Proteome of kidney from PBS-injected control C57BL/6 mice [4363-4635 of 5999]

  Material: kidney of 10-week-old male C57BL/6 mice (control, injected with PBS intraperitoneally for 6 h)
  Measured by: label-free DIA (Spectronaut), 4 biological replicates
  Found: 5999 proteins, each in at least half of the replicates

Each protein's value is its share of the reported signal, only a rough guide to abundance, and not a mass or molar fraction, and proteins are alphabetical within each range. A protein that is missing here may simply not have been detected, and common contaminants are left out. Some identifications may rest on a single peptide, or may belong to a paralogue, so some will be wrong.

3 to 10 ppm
gene	name
Abhd14a	Protein ABHD14A
Abhd2	Monoacylglycerol lipase ABHD2
Accs	1-aminocyclopropane-1-carboxylate synthase-like protein 1
Afap1	Actin filament-associated protein 1
Akap9	A-kinase anchor protein 9
Alas1	5-aminolevulinate synthase, non-specific, mitochondrial
Alg9	Alpha-1,2-mannosyltransferase ALG9
Amdhd1	Probable imidazolonepropionase
Amy1	Alpha-amylase 1
Ankrd13a	Ankyrin repeat domain-containing protein 13A
Ankrd46	Ankyrin repeat domain-containing protein 46
Ap1g2	AP-1 complex subunit gamma-like 2
Ap5m1	AP-5 complex subunit mu-1
Arhgap29	Rho GTPase-activating protein 29
Arhgef5	Rho guanine nucleotide exchange factor 5
Arrdc1	Arrestin domain-containing protein 1
Arsa	Arylsulfatase A
Ash2l	Set1/Ash2 histone methyltransferase complex subunit ASH2
B4galnt4	N-acetyl-beta-glucosaminyl-glycoprotein 4-beta-N-acetylgalactosaminyltransferase 1
Baiap2l2	BAR/IMD domain-containing adapter protein 2-like 2
Basp1	Brain acid soluble protein 1
Bcas3	BCAS3 microtubule associated cell migration factor
Bcr	Breakpoint cluster region protein
Becn1	Beclin-1
Bicc1	Protein bicaudal C homolog 1
Bid	BH3-interacting domain death agonist
Bysl	Bystin
C1qa	Complement C1q subcomponent subunit A
Cactin	Splicing factor Cactin
Capn5	Calpain-5
Carnmt1	Carnosine N-methyltransferase
Cast	Calpastatin
Cbr2	Carbonyl reductase [NADPH] 2
Ccp110	Centriolar coiled-coil protein of 110 kDa
Cdc42bpa	Serine/threonine-protein kinase MRCK alpha
Cep170b	Centrosomal protein of 170 kDa protein B
Champ1	Chromosome alignment-maintaining phosphoprotein 1
Chka	Choline kinase alpha
Cln5	Bis(monoacylglycero)phosphate synthase CLN5
Cmip	C-Maf-inducing protein
Cobl	Protein cordon-bleu
Col6a5	Collagen alpha-5(VI) chain
Commd4	COMM domain-containing protein 4
Crnkl1	Crooked neck-like protein 1
Crtap	Cartilage-associated protein
Crtc2	CREB-regulated transcription coactivator 2
Cspg4	Chondroitin sulfate proteoglycan 4
Cwh43	PGAP2-interacting protein
Cybb	NADPH oxidase 2
Cyld	Ubiquitin carboxyl-terminal hydrolase CYLD
Cyp19a1	Aromatase
Cyp4a12b	Cytochrome P450 4A12B
Dcaf7	DDB1- and CUL4-associated factor 7
Dcp1a	mRNA-decapping enzyme 1A
Ddx47	Probable ATP-dependent RNA helicase DDX47
Dgkz	Diacylglycerol kinase zeta
Dis3l2	DIS3-like exonuclease 2
Dmxl2	DmX-like protein 2
Dnajc10	DnaJ homolog subfamily C member 10
Dnajc15	DnaJ homolog subfamily C member 15
Dnph1	5-hydroxymethyl-dUMP N-hydrolase
Dpm1	Dolichol-phosphate mannosyltransferase subunit 1
Dym	Dymeclin
Dynlrb1	Dynein light chain roadblock-type 1
Eef1akmt1	EEF1A lysine methyltransferase 1
Ei24	Etoposide-induced protein 2.4
Emx1	Homeobox protein EMX1
Eogt	EGF domain-specific O-linked N-acetylglucosamine transferase
Errfi1	ERBB receptor feedback inhibitor 1
Evi5	Ecotropic viral integration site 5 protein
Evpl	Envoplakin
Exoc6b	Exocyst complex component 6B
Fabp7	Fatty acid-binding protein, brain
Fars2	Phenylalanine--tRNA ligase, mitochondrial
Fbln5	Fibulin-5
Fbxl20	F-box/LRR-repeat protein 20
Fbxl4	F-box/LRR-repeat protein 4
Fez2	Fasciculation and elongation protein zeta-2
Fmr1	Fragile X messenger ribonucleoprotein 1
Foxred1	FAD-dependent oxidoreductase domain-containing protein 1
Fundc1	FUN14 domain-containing protein 1
Gmfg	Glia maturation factor gamma
Gsk3b	Glycogen synthase kinase-3 beta
Gtf2h4	General transcription factor IIH subunit 4
Gtf3c1	General transcription factor 3C polypeptide 1
Hbs1l	HBS1-like protein
Hexim1	Protein HEXIM1
Hgfac	Hepatocyte growth factor activator serine protease
Hlcs	Biotin--protein ligase
Hmx3	Homeobox protein HMX3
Homer3	Homer protein homolog 3
Hspa14	Heat shock 70 kDa protein 14
Hunk	Hormonally up-regulated neu tumor-associated kinase
Ift22	Intraflagellar transport protein 22 homolog
Igfbp3	Insulin-like growth factor-binding protein 3
Il1rap	Interleukin-1 receptor accessory protein
Ints1	Integrator complex subunit 1
IntS13	Integrator complex subunit 13
Iqsec2	IQ motif and SEC7 domain-containing protein 2
Itfg1	T-cell immunomodulatory protein
Itga2b	Integrin alpha-IIb
Itga8	Integrin alpha-8
Itga9	Integrin alpha-9
Kbtbd11	Kelch repeat and BTB domain-containing protein 11
Kcnq1	Potassium voltage-gated channel subfamily KQT member 1
Kif3c/Kif3b	Kinesin-like protein KIF3C
Kifbp	KIF-binding protein
Klc1	Kinesin light chain 1
Lage3	EKC/KEOPS complex subunit Lage3
Leo1	RNA polymerase-associated protein LEO1
Lifr	Leukemia inhibitory factor receptor
Lmf2	Lipase maturation factor 2
Magi2	Membrane-associated guanylate kinase, WW and PDZ domain-containing protein 2
Mcf2l	Guanine nucleotide exchange factor DBS
Memo1	Protein MEMO1
Mettl16	RNA N(6)-adenosine-methyltransferase METTL16
Mettl9	Protein-L-histidine N-pros-methyltransferase
Mgat2	Alpha-1,6-mannosyl-glycoprotein 2-beta-N-acetylglucosaminyltransferase
Mib1	E3 ubiquitin-protein ligase MIB1
Mier1	Mesoderm induction early response protein 1
Minpp1	Multiple inositol polyphosphate phosphatase 1
Mndal	Myeloid cell nuclear differentiation antigen-like protein
Morf4l1	Mortality factor 4-like protein 1
Mrc1	Macrophage mannose receptor 1
Mre11	Double-strand break repair protein MRE11
Mrm2	rRNA methyltransferase 2, mitochondrial
Msh2	DNA mismatch repair protein Msh2
Mtmr12	Myotubularin-related protein 12
Mtmr2	Phosphatidylinositol-3,5-bisphosphate 3-phosphatase MTMR2
Mto1	5-taurinomethyluridine-[tRNA] synthase subunit MTO1, mitochondrial
Mtrf1l	Peptide chain release factor 1-like, mitochondrial
Mvb12a	Multivesicular body subunit 12A
Mvk	Mevalonate kinase
Myd88	Myeloid differentiation primary response protein MyD88
Myo5a	Unconventional myosin-Va
Myorg	Myogenesis-regulating glycosidase
Nap1l1	Nucleosome assembly protein 1-like 1
Ncbp2	Nuclear cap-binding protein subunit 2
Ndfip1	NEDD4 family-interacting protein 1
Ndst1	Bifunctional heparan sulfate N-deacetylase/N-sulfotransferase 1
Ngly1	Peptide-N(4)-(N-acetyl-beta-glucosaminyl)asparagine amidase
Noa1	Nitric oxide-associated protein 1
Npm3	Nucleoplasmin-3
Npr1	Atrial natriuretic peptide receptor 1
Nrbp2	Nuclear receptor-binding protein 2
Ntaq1	Protein N-terminal glutamine amidohydrolase
Ocln	Occludin
P01864	Ig gamma-2A chain C region secreted form
P3h2	Prolyl 3-hydroxylase 2
Pald1	Paladin
Parp12	Protein mono-ADP-ribosyltransferase PARP12
Parp9	Protein mono-ADP-ribosyltransferase PARP9
Pax8	Paired box protein Pax-8
Pcmtd2	Protein-L-isoaspartate O-methyltransferase domain-containing protein 2
Pcyox1l	Prenylcysteine oxidase 1-like
Pde4d	3',5'-cyclic-AMP phosphodiesterase 4D
Pdgfrb	Platelet-derived growth factor receptor beta
Pdpk1	3-phosphoinositide-dependent protein kinase 1
Phax	Phosphorylated adapter RNA export protein
Phc2	Polyhomeotic-like protein 2
Phykpl	5-phosphohydroxy-L-lysine phospho-lyase
Pigt	GPI-anchor transamidase component PIGT
Pikfyve	1-phosphatidylinositol 3-phosphate 5-kinase
Pip4p1	Type 1 phosphatidylinositol 4,5-bisphosphate 4-phosphatase
Pip5k1c	Phosphatidylinositol 4-phosphate 5-kinase type-1 gamma
Pkp3	Plakophilin-3
Plcg1	1-phosphatidylinositol 4,5-bisphosphate phosphodiesterase gamma-1
Plekhb2	Pleckstrin homology domain-containing family B member 2
Pllp	Plasmolipin
Plod1	Procollagen-lysine,2-oxoglutarate 5-dioxygenase 1
Plod3	Multifunctional procollagen lysine hydroxylase and glycosyltransferase LH3
Pltp	Phospholipid transfer protein
Polr1d	DNA-directed RNA polymerases I and III subunit RPAC2
Polrmt	DNA-directed RNA polymerase, mitochondrial
Ppil2	RING-type E3 ubiquitin-protein ligase PPIL2
Ppip5k1	Inositol hexakisphosphate and diphosphoinositol-pentakisphosphate kinase 1
Ppm1g	Protein phosphatase 1G
Ppm1k	Protein phosphatase Mn(2+)-dependent 1K
Ppp2r5e	Serine/threonine-protein phosphatase 2A 56 kDa regulatory subunit epsilon isoform
Prkg1	cGMP-dependent protein kinase 1
Prp4k	Serine/threonine-protein kinase PRP4 homolog
Ptms	Parathymosin
Pusl1	tRNA pseudouridine synthase-like 1
Pwp1	Periodic tryptophan protein 1 homolog
Pxdn	Peroxidasin homolog
Pxk	PX domain-containing protein kinase-like protein
Q9CYI0	Protein Njmu-R1
Rab33b	Ras-related protein Rab-33B
Rabep1	Rab GTPase-binding effector protein 1
Rabepk	Rab9 effector protein with kelch motifs
Ralgapa1	Ral GTPase-activating protein subunit alpha-1
Rasgrp2	RAS guanyl-releasing protein 2
Rassf8	Ras association domain-containing protein 8
Rbm27	RNA-binding protein 27
Rgcc	Regulator of cell cycle RGCC
Rgs10	Regulator of G-protein signaling 10
Rilpl1	RILP-like protein 1
Rngtt	mRNA-capping enzyme
Rps6ka4	Ribosomal protein S6 kinase alpha-4
Rrp9	U3 small nucleolar RNA-interacting protein 2
Rrs1	Ribosome biogenesis regulatory protein homolog
Rsl1d1	Ribosomal L1 domain-containing protein 1
Rufy2	RUN and FYVE domain-containing protein 2
Sarg	Specifically androgen-regulated gene protein
Selenop	Selenoprotein P
Serpinb2	Plasminogen activator inhibitor 2, macrophage
Serpind1	Heparin cofactor 2
Sigirr	Single Ig IL-1-related receptor
Sipa1l1	Signal-induced proliferation-associated 1-like protein 1
Slain2	SLAIN motif-containing protein 2
Slc14a2	Urea transporter 2
Slc25a29	Mitochondrial basic amino acids transporter
Slc25a44	Solute carrier family 25 member 44
Slc26a11	Sodium-independent sulfate anion transporter
Slc35f2	Solute carrier family 35 member F2
Slc43a1	Large neutral amino acids transporter small subunit 3
Slc7a6os	Probable RNA polymerase II nuclear localization protein SLC7A6OS
Slc9a1	Sodium/hydrogen exchanger 1
Smarce1	SWI/SNF-related matrix-associated actin-dependent regulator of chromatin subfamily E member 1
Smyd2	N-lysine methyltransferase SMYD2
Snx21	Sorting nexin-21
Specc1l	Cytospin-A
Spint1	Kunitz-type protease inhibitor 1
Srpra	Signal recognition particle receptor subunit alpha
Stab1	Stabilin-1
Stard7	StAR-related lipid transfer protein 7, mitochondrial
Stk11	Serine/threonine-protein kinase STK11
Stk25	Serine/threonine-protein kinase 25
Strbp	Spermatid perinuclear RNA-binding protein
Stx18	Syntaxin-18
Syf2	Pre-mRNA-splicing factor SYF2
Tacc2	Transforming acidic coiled-coil-containing protein 2
Tbc1d14	TBC1 domain family member 14
Tfb1m	Dimethyladenosine transferase 1, mitochondrial
Tfb2m	Dimethyladenosine transferase 2, mitochondrial
Tjp3	Tight junction protein ZO-3
Tlcd1	TLC domain-containing protein 1
Tmod2	Tropomodulin-2
Tradd	Tumor necrosis factor receptor type 1-associated DEATH domain protein
Trir	Telomerase RNA component interacting RNase
Trmt5	tRNA (guanine(37)-N(1))-methyltransferase
Tsc2	Tuberin
Ttc9c	Tetratricopeptide repeat protein 9C
Tubb1	Tubulin beta-1 chain
Txlna	Alpha-taxilin
Uaca	Uveal autoantigen with coiled-coil domains and ankyrin repeats
Ubap2l	Ubiquitin-associated protein 2-like
Ubqln4	Ubiquilin-4
Ubr1	E3 ubiquitin-protein ligase UBR1
Ubxn4	UBX domain-containing protein 4
Uxs1	UDP-glucuronic acid decarboxylase 1
Vars2	Valine--tRNA ligase, mitochondrial
Vps39	Vam6/Vps39-like protein
Vps50	Syndetin
Vps8	Vacuolar protein sorting-associated protein 8 homolog
Vwa1	von Willebrand factor A domain-containing protein 1
Wdr24	GATOR2 complex protein WDR24
Wdr43	WD repeat-containing protein 43
Wdr72	WD repeat-containing protein 72
Wdsub1	WD repeat, SAM and U-box domain-containing protein 1
Wfs1	Wolframin
Wwc1	Protein KIBRA
Wwox	WW domain-containing oxidoreductase
Wwp1	NEDD4-like E3 ubiquitin-protein ligase WWP1
Yipf1	Protein YIPF1
Yipf3	Protein YIPF3
Zc3h4	Zinc finger CCCH domain-containing protein 4
Zcchc8	Zinc finger CCHC domain-containing protein 8
Zfand1	AN1-type zinc finger protein 1
Zfyve16	Zinc finger FYVE domain-containing protein 16
Znf330	Zinc finger protein 330
Zswim8	Zinc finger SWIM domain-containing protein 8
Zw10	Centromere/kinetochore protein zw10 homolog